XP_017262333.1 3-hydroxyacyl-CoA dehydrogenase type-2 isoform X1, Kryptolebias marmoratus

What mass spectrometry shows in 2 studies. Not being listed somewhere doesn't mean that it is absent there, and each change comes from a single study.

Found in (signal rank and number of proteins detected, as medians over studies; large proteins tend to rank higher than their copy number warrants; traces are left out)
• forebrain — rank 310 of 1200 (1 study)
• brain — rank 340 of 810 (1 study)
• liver — rank 340 of 800 (1 study)